**ENPP7 (Ectonucleotide pyrophosphatase/phosphodiesterase family member 7), Homo sapiens**

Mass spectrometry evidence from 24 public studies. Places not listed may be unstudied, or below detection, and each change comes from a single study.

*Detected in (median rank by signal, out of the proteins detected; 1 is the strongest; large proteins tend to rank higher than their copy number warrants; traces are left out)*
  municipal wastewater influent (microbial community with Homo sapiens)	#93 of 9000 (1 study)
  stool microbiome (microbial community with Homo sapiens)	#30 of 720 (1 study)
  gut microbiome (microbial community with Homo sapiens)	#35 of 790 (1 study)
  stool	#32 of 370 (1 study)
  feces	#76 of 610 (1 study)
  3D intestinal model	#120 of 1100 (1 study)
  feces (microbial community with Homo sapiens)	#70 of 260 (5 studies, 19 to 290)
  3D intestinal model (Homo sapiens with Entamoeba histolytica)	#250 of 1200 (1 study)
  amniotic fluid	#570 of 1700 (2 studies, 460 to 690)
  bile	#730 of 2000 (2 studies, 500 to 960)
  iPSC-derived macrophages	#2000 of 9100 (1 study)
  urine	#1100 of 2100 (2 studies, 660 to 1500)
  jejunal enterocytes	#2200 of 6200 (1 study)
  PSN1 cells	#2800 of 8900 (1 study)
  jejunal mucosa	#2500 of 6400 (1 study)
  choroid plexus organoids	#3300 of 6300 (1 study)
  jejunal enteroids	#3600 of 6700 (1 study)

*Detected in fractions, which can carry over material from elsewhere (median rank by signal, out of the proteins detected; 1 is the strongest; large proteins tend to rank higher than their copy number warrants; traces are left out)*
  wastewater, soluble fraction (Homo sapiens with Sus scrofa with Gallus gallus with Bos taurus with Rattus norvegicus with Mus musculus)	#84 of 620 (1 study)
  amniotic fluid, extracellular vesicles	#360 of 4100 (2 studies, 280 to 450)

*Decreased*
  Entamoeba histolytica infection vs uninfected [3D intestinal tissue model of human colon]: 1.8× (n=3)
  term vs second trimester gestation [extracellular vesicles isolated from human amniotic fluid]: 5.8× (n=6)
  April vs December sampling [0.2 µm-filtered soluble fraction of 24-h composite wastewater from the inlets of 10 wastewater treatment plants in Catalonia]: 3.8× (n=10)